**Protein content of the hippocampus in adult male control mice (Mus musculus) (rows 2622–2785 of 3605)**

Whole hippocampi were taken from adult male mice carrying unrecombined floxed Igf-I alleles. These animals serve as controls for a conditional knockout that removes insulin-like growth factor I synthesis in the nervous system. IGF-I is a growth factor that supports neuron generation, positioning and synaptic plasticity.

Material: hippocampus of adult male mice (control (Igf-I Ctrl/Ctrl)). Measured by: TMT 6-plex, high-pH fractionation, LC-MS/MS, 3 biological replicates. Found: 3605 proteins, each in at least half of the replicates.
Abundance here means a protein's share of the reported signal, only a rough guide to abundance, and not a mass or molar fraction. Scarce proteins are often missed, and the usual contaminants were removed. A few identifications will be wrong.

{"rank": 2622, "gene": "Cnnm3", "protein id": "Q32NY4", "protein": "Metal transporter CNNM3", "share (ppm)": 19}
{"rank": 2623, "gene": "Pgs1", "protein id": "Q8BHF7", "protein": "CDP-diacylglycerol--glycerol-3-phosphate 3-phosphatidyltransferase, mitochondrial", "share (ppm)": 19}
{"rank": 2624, "gene": "Ergic1", "protein id": "Q9DC16", "protein": "Endoplasmic reticulum-Golgi intermediate compartment protein 1", "share (ppm)": 19}
{"rank": 2625, "gene": "Sgtb", "protein id": "Q8VD33", "protein": "Small glutamine-rich tetratricopeptide repeat-containing protein beta", "share (ppm)": 19}
{"rank": 2626, "gene": "Mta2", "protein id": "Q9R190", "protein": "Metastasis-associated protein MTA2", "share (ppm)": 19}
{"rank": 2627, "gene": "Dpm1", "protein id": "O70152", "protein": "Dolichol-phosphate mannosyltransferase subunit 1", "share (ppm)": 19}
{"rank": 2628, "gene": "Abcf2", "protein id": "Q99LE6", "protein": "ATP-binding cassette sub-family F member 2", "share (ppm)": 19}
{"rank": 2629, "gene": "Sf3b1", "protein id": "Q99NB9", "protein": "Splicing factor 3B subunit 1", "share (ppm)": 19}
{"rank": 2630, "gene": "Rpl28", "protein id": "P41105", "protein": "Large ribosomal subunit protein eL28", "share (ppm)": 19}
{"rank": 2631, "gene": "Cnpy2", "protein id": "Q9QXT0", "protein": "Protein canopy homolog 2", "share (ppm)": 19}
{"rank": 2632, "gene": "Shisa6", "protein id": "Q3UH99", "protein": "Protein shisa-6", "share (ppm)": 19}
{"rank": 2633, "gene": "Fads2", "protein id": "Q9Z0R9", "protein": "Acyl-CoA 6-desaturase", "share (ppm)": 19}
{"rank": 2634, "gene": "Gapvd1", "protein id": "Q6PAR5", "protein": "GTPase-activating protein and VPS9 domain-containing protein 1", "share (ppm)": 19}
{"rank": 2635, "gene": "Rars2", "protein id": "Q3U186", "protein": "Probable arginine--tRNA ligase, mitochondrial", "share (ppm)": 19}
{"rank": 2636, "gene": "Pik3r4", "protein id": "Q8VD65", "protein": "Phosphoinositide 3-kinase regulatory subunit 4", "share (ppm)": 19}
{"rank": 2637, "gene": "Ube2q1", "protein id": "Q7TSS2", "protein": "Ubiquitin-conjugating enzyme E2 Q1", "share (ppm)": 19}
{"rank": 2638, "gene": "Ppp2r5b", "protein id": "Q6PD28", "protein": "Serine/threonine-protein phosphatase 2A 56 kDa regulatory subunit beta isoform", "share (ppm)": 19}
{"rank": 2639, "gene": "Lrrc8a", "protein id": "Q80WG5", "protein": "Volume-regulated anion channel subunit LRRC8A", "share (ppm)": 19}
{"rank": 2640, "gene": "Katnb1", "protein id": "Q8BG40", "protein": "Katanin p80 WD40 repeat-containing subunit B1", "share (ppm)": 19}
{"rank": 2641, "gene": "Sh3glb1", "protein id": "Q9JK48", "protein": "Endophilin-B1", "share (ppm)": 19}
{"rank": 2642, "gene": "Hnrnpul1", "protein id": "Q8VDM6", "protein": "Heterogeneous nuclear ribonucleoprotein U-like protein 1", "share (ppm)": 19}
{"rank": 2643, "gene": "Gfer", "protein id": "P56213", "protein": "FAD-linked sulfhydryl oxidase ALR", "share (ppm)": 18}
{"rank": 2644, "gene": "Lamtor1", "protein id": "Q9CQ22", "protein": "Ragulator complex protein LAMTOR1", "share (ppm)": 18}
{"rank": 2645, "gene": "Mrpl21", "protein id": "Q9D1N9", "protein": "Large ribosomal subunit protein bL21m", "share (ppm)": 18}
{"rank": 2646, "gene": "Tnc", "protein id": "Q80YX1", "protein": "Tenascin", "share (ppm)": 18}
{"rank": 2647, "gene": "Chp1", "protein id": "P61022", "protein": "Calcineurin B homologous protein 1", "share (ppm)": 18}
{"rank": 2648, "gene": "Kpna1", "protein id": "Q60960", "protein": "Importin subunit alpha-5", "share (ppm)": 18}
{"rank": 2649, "gene": "Adcy1", "protein id": "O88444", "protein": "Adenylate cyclase type 1", "share (ppm)": 18}
{"rank": 2650, "gene": "Pkia", "protein id": "P63248", "protein": "cAMP-dependent protein kinase inhibitor alpha", "share (ppm)": 18}
{"rank": 2651, "gene": "Anxa3", "protein id": "O35639", "protein": "Annexin A3", "share (ppm)": 18}
{"rank": 2652, "gene": "Bcas2", "protein id": "Q9D287", "protein": "Pre-mRNA-splicing factor SPF27", "share (ppm)": 18}
{"rank": 2653, "gene": "Cpne2", "protein id": "P59108", "protein": "Copine-2", "share (ppm)": 18}
{"rank": 2654, "gene": "Lsm3", "protein id": "P62311", "protein": "U6 snRNA-associated Sm-like protein LSm3", "share (ppm)": 18}
{"rank": 2655, "gene": "Sacs", "protein id": "Q9JLC8", "protein": "Sacsin", "share (ppm)": 18}
{"rank": 2656, "gene": "Usp46/Usp12", "protein id": "P62069", "protein": "Ubiquitin carboxyl-terminal hydrolase 46", "share (ppm)": 18}
{"rank": 2657, "gene": "Rgs9", "protein id": "O54828", "protein": "Regulator of G-protein signaling 9", "share (ppm)": 18}
{"rank": 2658, "gene": "Aifm3", "protein id": "Q3TY86", "protein": "Apoptosis-inducing factor 3", "share (ppm)": 18}
{"rank": 2659, "gene": "Cacna2d2", "protein id": "Q6PHS9", "protein": "Voltage-dependent calcium channel subunit alpha-2/delta-2", "share (ppm)": 18}
{"rank": 2660, "gene": "Aox1", "protein id": "O54754", "protein": "Aldehyde oxidase 1", "share (ppm)": 18}
{"rank": 2661, "gene": "Coq9", "protein id": "Q8K1Z0", "protein": "Ubiquinone biosynthesis protein COQ9, mitochondrial", "share (ppm)": 18}
{"rank": 2662, "gene": "Faf2", "protein id": "Q3TDN2", "protein": "FAS-associated factor 2", "share (ppm)": 18}
{"rank": 2663, "gene": "Clptm1", "protein id": "Q8VBZ3", "protein": "Putative lipid scramblase CLPTM1", "share (ppm)": 18}
{"rank": 2664, "gene": "Trappc12", "protein id": "Q8K2L8", "protein": "Trafficking protein particle complex subunit 12", "share (ppm)": 18}
{"rank": 2665, "gene": "Nt5c2", "protein id": "Q3V1L4", "protein": "Cytosolic purine 5'-nucleotidase", "share (ppm)": 18}
{"rank": 2666, "gene": "Itih3", "protein id": "Q61704", "protein": "Inter-alpha-trypsin inhibitor heavy chain H3", "share (ppm)": 18}
{"rank": 2667, "gene": "Ppp2r5a", "protein id": "Q6PD03", "protein": "Serine/threonine-protein phosphatase 2A 56 kDa regulatory subunit alpha isoform", "share (ppm)": 18}
{"rank": 2668, "gene": "Cp", "protein id": "Q61147", "protein": "Ceruloplasmin", "share (ppm)": 18}
{"rank": 2669, "gene": "Csnk1d", "protein id": "Q9DC28", "protein": "Casein kinase I isoform delta", "share (ppm)": 18}
{"rank": 2670, "gene": "Acsl3", "protein id": "Q9CZW4", "protein": "Fatty acid CoA ligase Acsl3", "share (ppm)": 18}
{"rank": 2671, "gene": "Stat3", "protein id": "P42227", "protein": "Signal transducer and activator of transcription 3", "share (ppm)": 18}
{"rank": 2672, "gene": "Fnbp1", "protein id": "Q80TY0", "protein": "Formin-binding protein 1", "share (ppm)": 18}
{"rank": 2673, "gene": "Prkaa1", "protein id": "Q5EG47", "protein": "5'-AMP-activated protein kinase catalytic subunit alpha-1", "share (ppm)": 18}
{"rank": 2674, "gene": "Selenom", "protein id": "Q8VHC3", "protein": "Selenoprotein M", "share (ppm)": 18}
{"rank": 2675, "gene": "Megf8", "protein id": "P60882", "protein": "Multiple epidermal growth factor-like domains protein 8", "share (ppm)": 18}
{"rank": 2676, "gene": "Fubp1", "protein id": "Q91WJ8", "protein": "Far upstream element-binding protein 1", "share (ppm)": 18}
{"rank": 2677, "gene": "Reep2", "protein id": "Q8VCD6", "protein": "Receptor expression-enhancing protein 2", "share (ppm)": 18}
{"rank": 2678, "gene": "Mpdz", "protein id": "Q8VBX6", "protein": "Multiple PDZ domain protein", "share (ppm)": 18}
{"rank": 2679, "gene": "Lrrtm1", "protein id": "Q8K377", "protein": "Leucine-rich repeat transmembrane neuronal protein 1", "share (ppm)": 18}
{"rank": 2680, "gene": "Comt", "protein id": "O88587", "protein": "Catechol O-methyltransferase", "share (ppm)": 18}
{"rank": 2681, "gene": "Nwd2", "protein id": "Q6P5U7", "protein": "NACHT and WD repeat domain-containing protein 2", "share (ppm)": 18}
{"rank": 2682, "gene": "Syt17", "protein id": "Q920M7", "protein": "Synaptotagmin-17", "share (ppm)": 18}
{"rank": 2683, "gene": "Cnot9", "protein id": "Q9JKY0", "protein": "CCR4-NOT transcription complex subunit 9", "share (ppm)": 18}
{"rank": 2684, "gene": "Rbx1", "protein id": "P62878", "protein": "E3 ubiquitin-protein ligase RBX1", "share (ppm)": 18}
{"rank": 2685, "gene": "Thtpa", "protein id": "Q8JZL3", "protein": "Thiamine-triphosphatase", "share (ppm)": 18}
{"rank": 2686, "gene": "Elmo1", "protein id": "Q8BPU7", "protein": "Engulfment and cell motility protein 1", "share (ppm)": 18}
{"rank": 2687, "gene": "C1qa", "protein id": "P98086", "protein": "Complement C1q subcomponent subunit A", "share (ppm)": 18}
{"rank": 2688, "gene": "Tmem43", "protein id": "Q9DBS1", "protein": "Transmembrane protein 43", "share (ppm)": 18}
{"rank": 2689, "gene": "Tcp11l1", "protein id": "Q8BTG3", "protein": "T-complex protein 11-like protein 1", "share (ppm)": 18}
{"rank": 2690, "gene": "Sec23ip", "protein id": "Q6NZC7", "protein": "SEC23-interacting protein", "share (ppm)": 18}
{"rank": 2691, "gene": "Heatr5b", "protein id": "Q8C547", "protein": "HEAT repeat-containing protein 5B", "share (ppm)": 17}
{"rank": 2692, "gene": "Atxn2", "protein id": "O70305", "protein": "Ataxin-2", "share (ppm)": 17}
{"rank": 2693, "gene": "Ak2", "protein id": "Q9WTP6", "protein": "Adenylate kinase 2, mitochondrial", "share (ppm)": 17}
{"rank": 2694, "gene": "Aip", "protein id": "O08915", "protein": "AH receptor-interacting protein", "share (ppm)": 17}
{"rank": 2695, "gene": "Arl1", "protein id": "P61211", "protein": "ADP-ribosylation factor-like protein 1", "share (ppm)": 17}
{"rank": 2696, "gene": "Fnta", "protein id": "Q61239", "protein": "Protein farnesyltransferase/geranylgeranyltransferase type-1 subunit alpha", "share (ppm)": 17}
{"rank": 2697, "gene": "Cdh2", "protein id": "P15116", "protein": "Cadherin-2", "share (ppm)": 17}
{"rank": 2698, "gene": "Abcb9", "protein id": "Q9JJ59", "protein": "ABC-type oligopeptide transporter ABCB9", "share (ppm)": 17}
{"rank": 2699, "gene": "Lgi3", "protein id": "Q8K406", "protein": "Leucine-rich repeat LGI family member 3", "share (ppm)": 17}
{"rank": 2700, "gene": "Pten", "protein id": "O08586", "protein": "Phosphatidylinositol 3,4,5-trisphosphate 3-phosphatase and dual-specificity protein phosphatase PTEN", "share (ppm)": 17}
{"rank": 2701, "gene": "Sos1", "protein id": "Q62245", "protein": "Son of sevenless homolog 1", "share (ppm)": 17}
{"rank": 2702, "gene": "Cadm1", "protein id": "Q8R5M8", "protein": "Cell adhesion molecule 1", "share (ppm)": 17}
{"rank": 2703, "gene": "Bpgm", "protein id": "P15327", "protein": "Bisphosphoglycerate mutase", "share (ppm)": 17}
{"rank": 2704, "gene": "Gba2", "protein id": "Q69ZF3", "protein": "Non-lysosomal glucosylceramidase", "share (ppm)": 17}
{"rank": 2705, "gene": "Bcl2l2", "protein id": "P70345", "protein": "Bcl-2-like protein 2", "share (ppm)": 17}
{"rank": 2706, "gene": "Rabl6", "protein id": "Q5U3K5", "protein": "Rab-like protein 6", "share (ppm)": 17}
{"rank": 2707, "gene": "Wdr81", "protein id": "Q5ND34", "protein": "WD repeat-containing protein 81", "share (ppm)": 17}
{"rank": 2708, "gene": "Rimoc1", "protein id": "Q8BR90", "protein": "RAB7A-interacting MON1-CCZ1 complex subunit 1", "share (ppm)": 17}
{"rank": 2709, "gene": "C3", "protein id": "P01027", "protein": "Complement C3", "share (ppm)": 17}
{"rank": 2710, "gene": "Srp14", "protein id": "P16254", "protein": "Signal recognition particle 14 kDa protein", "share (ppm)": 17}
{"rank": 2711, "gene": "Rufy1", "protein id": "Q8BIJ7", "protein": "RUN and FYVE domain-containing protein 1", "share (ppm)": 17}
{"rank": 2712, "gene": "Mtnd1", "protein id": "P03888", "protein": "NADH-ubiquinone oxidoreductase chain 1", "share (ppm)": 17}
{"rank": 2713, "gene": "Ufm1", "protein id": "P61961", "protein": "Ubiquitin-fold modifier 1", "share (ppm)": 17}
{"rank": 2714, "gene": "Mtss2", "protein id": "Q6P9S0", "protein": "Protein MTSS 2", "share (ppm)": 17}
{"rank": 2715, "gene": "Pitpnb", "protein id": "P53811", "protein": "Phosphatidylinositol transfer protein beta isoform", "share (ppm)": 17}
{"rank": 2716, "gene": "Hectd3", "protein id": "Q3U487", "protein": "E3 ubiquitin-protein ligase HECTD3", "share (ppm)": 17}
{"rank": 2717, "gene": "Ubqln1", "protein id": "Q8R317", "protein": "Ubiquilin-1", "share (ppm)": 17}
{"rank": 2718, "gene": "Magi1", "protein id": "Q6RHR9", "protein": "Membrane-associated guanylate kinase, WW and PDZ domain-containing protein 1", "share (ppm)": 17}
{"rank": 2719, "gene": "Gmpr2", "protein id": "Q99L27", "protein": "GMP reductase 2", "share (ppm)": 17}
{"rank": 2720, "gene": "Khdrbs3", "protein id": "Q9R226", "protein": "KH domain-containing, RNA-binding, signal transduction-associated protein 3", "share (ppm)": 17}
{"rank": 2721, "gene": "Strn3", "protein id": "Q9ERG2", "protein": "Striatin-3", "share (ppm)": 17}
{"rank": 2722, "gene": "Ppil1", "protein id": "Q9D0W5", "protein": "Peptidyl-prolyl cis-trans isomerase-like 1", "share (ppm)": 17}
{"rank": 2723, "gene": "Syt5", "protein id": "Q9R0N5", "protein": "Synaptotagmin-5", "share (ppm)": 17}
{"rank": 2724, "gene": "Eif5b", "protein id": "Q05D44", "protein": "Eukaryotic translation initiation factor 5B", "share (ppm)": 17}
{"rank": 2725, "gene": "Usp10", "protein id": "P52479", "protein": "Ubiquitin carboxyl-terminal hydrolase 10", "share (ppm)": 16}
{"rank": 2726, "gene": "Habp4", "protein id": "Q9JKS5", "protein": "Intracellular hyaluronan-binding protein 4", "share (ppm)": 16}
{"rank": 2727, "gene": "RO60", "protein id": "O08848", "protein": "RNA-binding protein Ro60", "share (ppm)": 16}
{"rank": 2728, "gene": "Nln", "protein id": "Q91YP2", "protein": "Neurolysin, mitochondrial", "share (ppm)": 16}
{"rank": 2729, "gene": "Rps6ka5", "protein id": "Q8C050", "protein": "Ribosomal protein S6 kinase alpha-5", "share (ppm)": 16}
{"rank": 2730, "gene": "Acox1", "protein id": "Q9R0H0", "protein": "Peroxisomal acyl-coenzyme A oxidase 1", "share (ppm)": 16}
{"rank": 2731, "gene": "Aars2", "protein id": "Q14CH7", "protein": "Alanine--tRNA ligase, mitochondrial", "share (ppm)": 16}
{"rank": 2732, "gene": "Ccdc47", "protein id": "Q9D024", "protein": "PAT complex subunit CCDC47", "share (ppm)": 16}
{"rank": 2733, "gene": "Fam98b", "protein id": "Q80VD1", "protein": "Protein FAM98B", "share (ppm)": 16}
{"rank": 2734, "gene": "Trappc6b", "protein id": "Q9D289", "protein": "Trafficking protein particle complex subunit 6B", "share (ppm)": 16}
{"rank": 2735, "gene": "Acot1", "protein id": "O55137", "protein": "Acyl-coenzyme A thioesterase 1", "share (ppm)": 16}
{"rank": 2736, "gene": "Prmt8", "protein id": "Q6PAK3", "protein": "Protein arginine N-methyltransferase 8", "share (ppm)": 16}
{"rank": 2737, "gene": "Wnk1/Wnk3", "protein id": "P83741", "protein": "Serine/threonine-protein kinase WNK1", "share (ppm)": 16}
{"rank": 2738, "gene": "Fmnl1", "protein id": "Q9JL26", "protein": "Formin-like protein 1", "share (ppm)": 16}
{"rank": 2739, "gene": "Grik2", "protein id": "P39087", "protein": "Glutamate receptor ionotropic, kainate 2", "share (ppm)": 16}
{"rank": 2740, "gene": "Mapk8ip1", "protein id": "Q9WVI9", "protein": "C-Jun-amino-terminal kinase-interacting protein 1", "share (ppm)": 16}
{"rank": 2741, "gene": "Kpna6", "protein id": "O35345", "protein": "Importin subunit alpha-7", "share (ppm)": 16}
{"rank": 2742, "gene": "Bltp3b", "protein id": "A2RSJ4", "protein": "Bridge-like lipid transfer protein family member 3B", "share (ppm)": 16}
{"rank": 2743, "gene": "Znf638", "protein id": "Q61464", "protein": "Zinc finger protein 638", "share (ppm)": 16}
{"rank": 2744, "gene": "Mug1/Mug2", "protein id": "P28665", "protein": "Murinoglobulin-1", "share (ppm)": 16}
{"rank": 2745, "gene": "Arl5a", "protein id": "Q80ZU0", "protein": "ADP-ribosylation factor-like protein 5A", "share (ppm)": 16}
{"rank": 2746, "gene": "Wdr91", "protein id": "Q7TMQ7", "protein": "WD repeat-containing protein 91", "share (ppm)": 16}
{"rank": 2747, "gene": "Zfyve1", "protein id": "Q810J8", "protein": "Zinc finger FYVE domain-containing protein 1", "share (ppm)": 16}
{"rank": 2748, "gene": "Hdac1/Hdac2", "protein id": "O09106", "protein": "Histone deacetylase 1", "share (ppm)": 16}
{"rank": 2749, "gene": "Pdcd10", "protein id": "Q8VE70", "protein": "Programmed cell death protein 10", "share (ppm)": 16}
{"rank": 2750, "gene": "Nat14", "protein id": "Q8BVG8", "protein": "Probable N-acetyltransferase 14", "share (ppm)": 16}
{"rank": 2751, "gene": "Slc4a1", "protein id": "P04919", "protein": "Band 3 anion transport protein", "share (ppm)": 16}
{"rank": 2752, "gene": "Ttc1", "protein id": "Q91Z38", "protein": "Tetratricopeptide repeat protein 1", "share (ppm)": 16}
{"rank": 2753, "gene": "Ranbp9", "protein id": "P69566", "protein": "Ran-binding protein 9", "share (ppm)": 16}
{"rank": 2754, "gene": "Impdh2", "protein id": "P24547", "protein": "Inosine-5'-monophosphate dehydrogenase 2", "share (ppm)": 16}
{"rank": 2755, "gene": "Atp6ap2", "protein id": "Q9CYN9", "protein": "Renin receptor", "share (ppm)": 16}
{"rank": 2756, "gene": "Pdzd11", "protein id": "Q9CZG9", "protein": "PDZ domain-containing protein 11", "share (ppm)": 16}
{"rank": 2757, "gene": "Cpd", "protein id": "O89001", "protein": "Carboxypeptidase D", "share (ppm)": 16}
{"rank": 2758, "gene": "Prkcd", "protein id": "P28867", "protein": "Protein kinase C delta type", "share (ppm)": 16}
{"rank": 2759, "gene": "Sdf2", "protein id": "Q9DCT5", "protein": "Stromal cell-derived factor 2", "share (ppm)": 16}
{"rank": 2760, "gene": "Ric8a", "protein id": "Q3TIR3", "protein": "Chaperone Ric-8A", "share (ppm)": 16}
{"rank": 2761, "gene": "Slc25a10", "protein id": "Q9QZD8", "protein": "Mitochondrial dicarboxylate carrier", "share (ppm)": 16}
{"rank": 2762, "gene": "Lhpp", "protein id": "Q9D7I5", "protein": "Phospholysine phosphohistidine inorganic pyrophosphate phosphatase", "share (ppm)": 16}
{"rank": 2763, "gene": "Rcc2", "protein id": "Q8BK67", "protein": "Protein RCC2", "share (ppm)": 15}
{"rank": 2764, "gene": "Ubl3", "protein id": "Q9Z2M6", "protein": "Ubiquitin-like protein 3", "share (ppm)": 15}
{"rank": 2765, "gene": "Snapin", "protein id": "Q9Z266", "protein": "SNARE-associated protein Snapin", "share (ppm)": 15}
{"rank": 2766, "gene": "Rasgrf2", "protein id": "P70392", "protein": "Ras-specific guanine nucleotide-releasing factor 2", "share (ppm)": 15}
{"rank": 2767, "gene": "Cat", "protein id": "P24270", "protein": "Catalase", "share (ppm)": 15}
{"rank": 2768, "gene": "Mpdu1", "protein id": "Q9R0Q9", "protein": "Mannose-P-dolichol utilization defect 1 protein", "share (ppm)": 15}
{"rank": 2769, "gene": "Ggps1", "protein id": "Q9WTN0", "protein": "Geranylgeranyl pyrophosphate synthase", "share (ppm)": 15}
{"rank": 2770, "gene": "Mlec", "protein id": "Q6ZQI3", "protein": "Malectin", "share (ppm)": 15}
{"rank": 2771, "gene": "Pcyox1", "protein id": "Q9CQF9", "protein": "Prenylcysteine oxidase 1", "share (ppm)": 15}
{"rank": 2772, "gene": "Slc6a3", "protein id": "Q61327", "protein": "Sodium-dependent dopamine transporter", "share (ppm)": 15}
{"rank": 2773, "gene": "Pam16", "protein id": "Q9CQV1", "protein": "Mitochondrial import inner membrane translocase subunit TIM16", "share (ppm)": 15}
{"rank": 2774, "gene": "Slc39a12", "protein id": "Q5FWH7", "protein": "Zinc transporter ZIP12", "share (ppm)": 15}
{"rank": 2775, "gene": "Calcoco1", "protein id": "Q8CGU1", "protein": "Calcium-binding and coiled-coil domain-containing protein 1", "share (ppm)": 15}
{"rank": 2776, "gene": "Dnajc13", "protein id": "G3X922", "protein": "DnaJ heat shock protein family (Hsp40) member C13", "share (ppm)": 15}
{"rank": 2777, "gene": "Vamp1", "protein id": "Q62442", "protein": "Vesicle-associated membrane protein 1", "share (ppm)": 15}
{"rank": 2778, "gene": "Ublcp1", "protein id": "Q8BGR9", "protein": "Ubiquitin-like domain-containing CTD phosphatase 1", "share (ppm)": 15}
{"rank": 2779, "gene": "Elp4", "protein id": "Q9ER73", "protein": "Elongator complex protein 4", "share (ppm)": 15}
{"rank": 2780, "gene": "Cacna1e", "protein id": "Q61290", "protein": "Voltage-dependent R-type calcium channel subunit alpha-1E", "share (ppm)": 15}
{"rank": 2781, "gene": "Serpina1b", "protein id": "P22599", "protein": "Alpha-1-antitrypsin 1-2", "share (ppm)": 15}
{"rank": 2782, "gene": "Banf1", "protein id": "O54962", "protein": "Barrier-to-autointegration factor", "share (ppm)": 15}
{"rank": 2783, "gene": "Gsdme", "protein id": "Q9Z2D3", "protein": "Gasdermin-E", "share (ppm)": 15}
{"rank": 2784, "gene": "Slc39a6", "protein id": "Q8C145", "protein": "Zinc transporter ZIP6", "share (ppm)": 15}
{"rank": 2785, "gene": "Bmpr2", "protein id": "O35607", "protein": "Bone morphogenetic protein receptor type-2", "share (ppm)": 15}